# ARFIP2 Arfaptin-2, Homo sapiens (entries 1 to 254 of 508)

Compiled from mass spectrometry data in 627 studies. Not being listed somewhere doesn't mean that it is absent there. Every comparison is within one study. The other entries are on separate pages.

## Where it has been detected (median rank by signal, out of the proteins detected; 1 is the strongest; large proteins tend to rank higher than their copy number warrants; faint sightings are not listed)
mammary xenograft tumor (Homo sapiens with Mus musculus) | rank 760 of 8100 (1 study)
1321N1 cells | rank 1300 of 11000 (1 study)
Mast97 cells | rank 1100 of 8700 (1 study)
MAST109 cells | rank 1200 of 8700 (1 study)
MFM223 and MDA-MB-231 cells | rank 1100 of 6900 (1 study)
KCNR cells | rank 1500 of 8700 (1 study)
SK-BR-3 cells | rank 1200 of 5600 (3 studies, 1100 to 1700)
middle temporal gyrus | rank 950 of 3200 (1 study)
sensorimotor cortex | rank 980 of 3200 (1 study)
patient-derived tumoroids | rank 1500 of 6600 (1 study)
RCC4 cells | rank 1400 of 6300 (1 study)
SK-MEL-2 cells | rank 1500 of 6600 (1 study)
temporal cortex | rank 1300 of 4800 (2 studies, 1000 to 1500)
HCT-15 cells | rank 1400 of 5900 (2 studies, 600 to 2300)
LP-1 cells | rank 1700 of 8100 (1 study)
SCC61 cells | rank 1100 of 3300 (1 study)
SK-MEL-28 cells | rank 2100 of 11000 (1 study)
BT-474 cells | rank 1600 of 5800 (4 studies, 940 to 1900)
KM12L4a cells | rank 1600 of 5600 (1 study)
prostate cancer organoids | rank 1800 of 7100 (1 study)
H292 cells | rank 880 of 1700 (1 study)
prostate tumor orthograft (Homo sapiens with Mus musculus) | rank 1200 of 3000 (1 study)
KM12C cells | rank 1900 of 6800 (1 study)
RERF-LC-KJ cells | rank 1300 of 3300 (1 study)
OPM-2 cells | rank 2100 of 8100 (1 study)
MCF7-TR cells | rank 1300 of 3100 (1 study)
induced hepatocytes | rank 1800 of 5900 (1 study)
DLD-1 cells | rank 1600 of 4200 (8 studies, middle half 1300 to 2000)
HEK293A cells | rank 1600 of 4400 (1 study)
A375R cells | rank 1900 of 5600 (1 study)
H4 neuroglioma cells | rank 1500 of 3500 (1 study)
LM3 cells | rank 1800 of 5300 (1 study)
LS180 cells | rank 2600 of 11000 (1 study)
LNCaP cells | rank 2000 of 6100 (6 studies, 1500 to 3400)
NCI-H292 cells | rank 2000 of 6000 (1 study)
stem cell-derived cerebral organoids | rank 1900 of 5600 (1 study)
KM12SM cells | rank 2100 of 6700 (1 study)
HFFF-TERT fibroblasts (Homo sapiens with Human betaherpesvirus 5) | rank 2300 of 7800 (1 study)
PSN1 cells | rank 2500 of 8900 (1 study)
OE19 cells | rank 1500 of 3200 (1 study)
germinal vesicle oocytes | rank 2000 of 6000 (1 study)
NT2-D1 cells | rank 1800 of 4800 (1 study)
NIH:OVCAR-3 cells | rank 1900 of 4900 (1 study)
perirhinal cortex | rank 1900 of 4900 (1 study)
prostate cancer cells | rank 2500 of 8400 (2 studies, 2100 to 2900)
22Rv1 cells | rank 2000 of 5600 (6 studies, 1500 to 2700)
VCaP cells | rank 2100 of 6300 (2 studies, 1800 to 2500)
SW1463 cells | rank 2500 of 8600 (1 study)
cerebellum | rank 1600 of 3300 (2 studies, 1100 to 2000)
hepatic progenitor cells | rank 1600 of 3400 (1 study)
OVCAR-3 cells | rank 2400 of 7300 (3 studies, 1300 to 2600)
Ewing sarcoma cells | rank 2400 of 7300 (1 study)
jejunal enteroids | rank 2300 of 6700 (1 study)
intestinal organoid monolayers (Homo sapiens with microbial community) | rank 2200 of 6300 (1 study)
iPSC-derived dopaminergic neurons | rank 2600 of 8800 (1 study)
pancreatic stroma | rank 1300 of 2000 (1 study)
LN-18 cells | rank 1400 of 2300 (1 study)
articular chondrocytes | rank 2400 of 7200 (1 study)
LS1034 cells | rank 2500 of 7900 (1 study)
T47D cells | rank 2100 of 5200 (6 studies, 1300 to 3700)
OECM-1 cells | rank 2400 of 6700 (1 study)
SU.86.86 cells | rank 2600 of 7900 (1 study)
nasal epithelium ALI culture | rank 1900 of 4300 (1 study)
pancreatic islets | rank 2100 of 5200 (2 studies)
prefrontal cortex | rank 2700 of 8500 (1 study)
MDA-MB-415 cells | rank 1900 of 4000 (1 study)
fibroblasts (Homo sapiens with Human betaherpesvirus 5) | rank 2400 of 6900 (1 study)
bronchial epithelial cells | rank 2000 of 4600 (2 studies, 1500 to 2500)
granulosa cells | rank 2200 of 5700 (1 study)
nasal epithelium ALI culture (Homo sapiens with Severe acute respiratory syndrome coronavirus 2) | rank 2000 of 4300 (1 study)
A431/CCKBR cells | rank 1800 of 3500 (1 study)
CHME3 cells | rank 1800 of 3800 (1 study)
jejunal enterocytes | rank 2400 of 6200 (1 study)
urothelial cells | rank 2600 of 7500 (1 study)
aortic smooth muscle cells | rank 2200 of 5300 (1 study)
colon goblet cells | rank 2500 of 6800 (1 study)
MCF-7 cells | rank 2400 of 5900 (21 studies, middle half 2100 to 3200)
2-cell embryo | rank 2400 of 6100 (1 study)
induced pluripotent stem cells | rank 2700 of 7800 (11 studies, middle half 2300 to 3000)
A549-ACE2 cells (Homo sapiens with Severe acute respiratory syndrome coronavirus 2) | rank 2300 of 5700 (3 studies, 1900 to 3600)
osteoblasts | rank 2600 of 7100 (1 study)
melanoma cells | rank 2700 of 7400 (1 study)
coronary artery smooth muscle cells | rank 1900 of 3800 (1 study)
A549-ACE2 cells | rank 2300 of 5700 (3 studies, 1800 to 3600)
A431 cells | rank 2500 of 6200 (2 studies, 2200 to 2700)
urothelial cells (Homo sapiens with BK polyomavirus) | rank 2700 of 7500 (1 study)
cortical organoids | rank 2200 of 4900 (4 studies, 1800 to 3100)
MDA-MB-231-LM2 cells | rank 2300 of 5600 (1 study)
LNCaP AI cells | rank 2600 of 6700 (1 study)
HCT116 cells | rank 2400 of 5800 (25 studies, middle half 2100 to 3000)
SW620 cells | rank 2600 of 6700 (4 studies, 2100 to 3300)
SW480 cells | rank 2600 of 6700 (8 studies, middle half 2200 to 3500)
pancreatic cancer cell lines | rank 1900 of 3500 (1 study)
Huh7 cells (Homo sapiens with Severe acute respiratory syndrome coronavirus 2) | rank 2500 of 5900 (2 studies, 1800 to 3100)
pericytes (Homo sapiens with Human immunodeficiency virus 1 with Severe acute respiratory syndrome coronavirus 2) | rank 2600 of 6500 (1 study)
HT-1080 cells | rank 2300 of 5000 (5 studies, 1600 to 3500)
SQ20B cells | rank 1800 of 3200 (1 study)
frontal cortex | rank 2100 of 4100 (3 studies, 2100 to 2400)
293T cells (Homo sapiens with Severe acute respiratory syndrome coronavirus 2) | rank 2800 of 7600 (1 study)
H460 cells | rank 2600 of 6500 (1 study)
bronchial epithelial cells (Homo sapiens with Severe acute respiratory syndrome coronavirus 2) | rank 2400 of 5400 (1 study)
OVSAHO cells | rank 2300 of 5000 (1 study)
hippocampus | rank 2300 of 4700 (2 studies, 2000 to 2500)
cervical squamous cell carcinoma cells | rank 2600 of 6300 (1 study)
hepatocyte-like cells | rank 1900 of 3300 (1 study)
LM2 cells | rank 2800 of 7400 (1 study)
transplanted colon organoids | rank 2300 of 4700 (1 study)
kidney tubular epithelial cells | rank 3200 of 9200 (1 study)
293T cells | rank 2900 of 7600 (1 study)
cerebral cortex | rank 2500 of 5600 (3 studies, 2300 to 2700)
SCC-25 cells | rank 1900 of 3300 (1 study)
H441 cells | rank 2900 of 7700 (2 studies, 2800 to 3100)
premotor cortex | rank 2000 of 3700 (1 study)
exocrine pancreas parenchyma | rank 2600 of 5900 (1 study)
exocrine pancreas | rank 2600 of 5800 (2 studies, 2500 to 2600)
bronchial epithelial cells (Homo sapiens with Severe acute respiratory syndrome-related coronavirus) | rank 2500 of 5400 (1 study)
skin fibroblasts | rank 2800 of 6800 (2 studies, 2600 to 2900)
breast tumor | rank 2200 of 4100 (7 studies, 1500 to 2800)
entorhinal cortex | rank 2300 of 4800 (1 study)
LS174T cells | rank 2000 of 3500 (1 study)
luminal progenitor cells | rank 2600 of 5800 (1 study)
skin organoid epidermis | rank 2900 of 7100 (1 study)
A549-hACE2 cells | rank 2800 of 6700 (1 study)
MDA-MB-231 cells | rank 2600 of 5700 (23 studies, middle half 2100 to 3100)
pericytes (Homo sapiens with Severe acute respiratory syndrome coronavirus 2) | rank 2800 of 6500 (1 study)
parietal cortex | rank 2100 of 3700 (1 study)
BT-549 cells | rank 2900 of 7000 (3 studies, 2900 to 4400)
temporal lobe | rank 2100 of 3800 (1 study)
HCC1937 cells | rank 2200 of 4100 (1 study)
A549-hACE2 cells (Homo sapiens with Severe acute respiratory syndrome coronavirus 2) | rank 2800 of 6700 (1 study)
dentate gyrus | rank 2400 of 4900 (1 study)
CA1 region of hippocampus | rank 2600 of 5300 (1 study)
HBEC3-KT cells | rank 2400 of 4600 (1 study)
Ramos cells | rank 2600 of 5400 (4 studies, 1500 to 3400)
BeWo b30 cells | rank 2200 of 4000 (1 study)
hippocampal graft (Homo sapiens with Mus musculus) | rank 3100 of 7600 (1 study)
colon organoids | rank 2600 of 5400 (2 studies, 2300 to 2900)
A549 cells (Homo sapiens with Human adenovirus C serotype 5) | rank 2700 of 5600 (1 study)
EGI-1 cells | rank 2700 of 5800 (1 study)
Caki-1 cells | rank 2100 of 3400 (1 study)
Huh7 xenograft tumor (Homo sapiens with Mus musculus) | rank 2400 of 4400 (1 study)
honeycomb cyst airway | rank 2100 of 3500 (1 study)
Caco-2 cells | rank 2400 of 4500 (5 studies, 1400 to 4000)
HEK293T cells | rank 2700 of 5600 (36 studies, middle half 2100 to 3100)
JSQ-3 cells | rank 2100 of 3300 (1 study)
SCaBER cells | rank 2700 of 5400 (1 study)
pericytes | rank 2900 of 6500 (1 study)
lentoid bodies | rank 3400 of 8700 (1 study)
esophagus | rank 2800 of 5900 (2 studies, 1800 to 3800)
Purkinje cells | rank 2100 of 3400 (1 study)
SK-N-SH cells (Homo sapiens with Severe acute respiratory syndrome coronavirus 2) | rank 2500 of 4600 (1 study)
JeKo-1 cells | rank 2800 of 5500 (1 study)
PC-3 cells | rank 3000 of 6400 (9 studies, middle half 2100 to 3300)
mesangial cells | rank 3100 of 6800 (1 study)
SK-N-BE(2) cells | rank 3000 of 6600 (2 studies, 2700 to 3300)
AML cells | rank 2900 of 6200 (2 studies, 2700 to 3200)
A-498 cells | rank 2700 of 5300 (2 studies, 2100 to 3400)
TT cells | rank 3400 of 8100 (1 study)
IMR-90 cells | rank 3300 of 7500 (1 study)
HT-29 cells | rank 3300 of 7500 (5 studies, 1900 to 3800)
liver spheroids | rank 2900 of 5900 (1 study)
MNT-1 cells | rank 2900 of 5800 (2 studies, 2300 to 3500)
pancreatic tumor | rank 3500 of 8200 (2 studies, 3300 to 3600)
HaCaT cells (Homo sapiens with Human alphaherpesvirus 1) | rank 2900 of 5800 (1 study)
U-87 MG cells | rank 3400 of 7900 (2 studies)
glioma stem cells | rank 3500 of 8500 (2 studies, 2700 to 4300)
T24 cells | rank 3400 of 7700 (2 studies, 3000 to 3700)
HaCaT cells | rank 3500 of 8400 (3 studies, 3000 to 3600)
SUM159PT cells | rank 2900 of 5600 (4 studies, 2000 to 3400)
SNU-C5 cells (Homo sapiens with Escherichia coli) | rank 3700 of 9100 (1 study)
Panc 10.05 cells | rank 2800 of 5500 (1 study)
HFFF2 cells (Homo sapiens with Human betaherpesvirus 5) | rank 3200 of 6800 (1 study)
SNU-C5 cells | rank 3400 of 8000 (1 study)
bone marrow mesenchymal stem cells | rank 3200 of 7100 (1 study)
iPSC-derived midbrain dopaminergic neurons | rank 3200 of 6800 (2 studies, 2800 to 3600)
OVCAR-8 cells | rank 3100 of 6300 (2 studies, 2900 to 3300)
Jurkat cells | rank 3300 of 7200 (8 studies, middle half 2600 to 3700)
MCF10A cells | rank 3300 of 7200 (5 studies, 2300 to 3900)
induced neurons | rank 3400 of 7600 (3 studies, 2900 to 3900)
Huh7 cells | rank 3400 of 7500 (8 studies, middle half 2900 to 4500)
Ishikawa cells | rank 2800 of 5400 (2 studies, 2600 to 3000)
skin | rank 2800 of 5400 (1 study)
SH-SY5Y cells | rank 3400 of 7500 (11 studies, middle half 2900 to 3700)
occipital cortex | rank 2400 of 3800 (1 study)
embryonic stem cells | rank 3300 of 7200 (5 studies, 2100 to 4200)
U937 cells | rank 3300 of 7300 (1 study)
umbilical vein endothelial cells | rank 3000 of 5900 (3 studies, 2500 to 3700)
HGEK-16 gingival keratinocytes (Homo sapiens with Aggregatibacter actinomycetemcomitans) | rank 2300 of 3300 (1 study)
lymphoma cell lines | rank 3700 of 9100 (1 study)
HMC3 cells | rank 3500 of 8100 (2 studies, 3200 to 3800)
HUVEC | rank 3400 of 7500 (4 studies, 2600 to 5400)
colorectal cancer organoids | rank 3100 of 6200 (1 study)
bone marrow mesenchymal stromal cells | rank 3000 of 5800 (1 study)
A549 cells (Homo sapiens with Severe acute respiratory syndrome coronavirus 2) | rank 2900 of 5500 (2 studies, 2500 to 3400)
A549 cells | rank 3400 of 7300 (18 studies, middle half 2500 to 3700)
intestinal epithelial cell monolayers | rank 2900 of 5500 (1 study)
KM12 cells | rank 2900 of 5500 (2 studies, 1600 to 4300)
HGEK-16 gingival keratinocytes (Homo sapiens with Aggregatibacter aphrophilus) | rank 2300 of 3300 (1 study)
differentiated neural progenitor cells | rank 3100 of 5900 (1 study)
substantia nigra | rank 2800 of 5000 (2 studies, 2600 to 3000)
HEK293 cells | rank 3300 of 7000 (28 studies, middle half 2400 to 3800)
glioblastoma cells | rank 3400 of 7200 (3 studies, 3400 to 4100)
A375 cells | rank 3100 of 6000 (12 studies, middle half 2700 to 3500)
testis | rank 3000 of 5700 (1 study)
MOLM-13 cells | rank 3200 of 6600 (2 studies, 1300 to 5200)
A549 cells (Homo sapiens with Influenza A virus) | rank 3700 of 8600 (3 studies, 2100 to 5300)
NCI-H1568 cells | rank 3400 of 7200 (1 study)
brain | rank 2800 of 4900 (4 studies, 1000 to 3300)
SK-N-BE(2) cells (Homo sapiens with Human alphaherpesvirus 3) | rank 3000 of 5600 (1 study)
NCI-H660 cells | rank 3900 of 9500 (1 study)
limbal epithelial stem cells | rank 2600 of 4100 (1 study)
Caco-2 cells (Homo sapiens with Severe acute respiratory syndrome coronavirus 2) | rank 2900 of 5100 (4 studies, 2400 to 3900)
Hs 578T cells | rank 3000 of 5500 (1 study)
colon mucosa | rank 2800 of 4600 (2 studies, 2400 to 3200)
1BR3-hTERT cells | rank 3500 of 7400 (1 study)
SCC13 cells | rank 2700 of 4400 (1 study)
jejunal mucosa | rank 3300 of 6400 (1 study)
EBC-1 cells | rank 3500 of 7100 (1 study)
giant cell tumor of bone cells | rank 3500 of 7000 (1 study)
colorectal tumor | rank 3700 of 8000 (2 studies, 3400 to 4100)
Panc-1 cells | rank 3400 of 6600 (5 studies, 2400 to 4600)
DAOY cells | rank 3200 of 5900 (2 studies, 3100 to 3300)
MIA PaCa-2 cells | rank 3500 of 6900 (4 studies, 3000 to 4400)
urothelial tumor cells | rank 2500 of 3700 (1 study)
colon cancer cells | rank 3300 of 6100 (1 study)
U2OS cells | rank 3600 of 7500 (8 studies, middle half 3200 to 3900)
HFFF2 cells | rank 3400 of 6700 (1 study)
AGS cells | rank 3000 of 5300 (3 studies, 2900 to 4200)
iPSC-derived neurons | rank 3400 of 6800 (4 studies, 2600 to 4500)
HEK293 Flp-In cells | rank 3900 of 8400 (1 study)
HEL cells | rank 3100 of 5500 (1 study)
THP-1 macrophages (Homo sapiens with Vaccinia virus) | rank 3600 of 7200 (1 study)
GAMG cells | rank 3500 of 7000 (2 studies, 3200 to 3900)
urothelial tumoroids | rank 2600 of 3800 (1 study)
DU145 cells | rank 3300 of 6200 (2 studies, 3100 to 3600)
WaGa cells (Homo sapiens with Merkel cell polyomavirus) | rank 2700 of 4200 (1 study)
NCI-H2030 cells | rank 3400 of 6200 (1 study)
A2780 cells | rank 3600 of 7300 (3 studies, 3400 to 5200)
osteosarcoma cells | rank 3600 of 7100 (1 study)
HFF-1 cells (Homo sapiens with Human betaherpesvirus 5) | rank 3000 of 5100 (1 study)
BT-20 cells | rank 3300 of 6000 (2 studies, 1900 to 4700)
stem cell-derived islets | rank 2900 of 4700 (1 study)
ES-2 cells | rank 3000 of 4800 (1 study)
cerebral organoids | rank 3400 of 6100 (5 studies, 2100 to 3800)
hTERT RPE-1 cells | rank 3600 of 7100 (3 studies, 2200 to 3700)
SiHa cells (Homo sapiens with Human papillomavirus type 16) | rank 2700 of 3900 (1 study)
MOLT-4 cells | rank 3200 of 5600 (2 studies, 3000 to 3500)
CaOV3 cells | rank 3100 of 5000 (1 study)
neural progenitor cells | rank 3500 of 6700 (2 studies, 3300 to 3700)
SK-OV-3 cells | rank 3000 of 4900 (2 studies, 2700 to 3300)
OV81.2 cells | rank 3700 of 7200 (1 study)
Huh7 cells (Homo sapiens with SARS coronavirus) | rank 3500 of 6500 (1 study)
trophectoderm-like cells | rank 4000 of 8600 (1 study)
Flp-In 293 cells | rank 3800 of 7700 (1 study)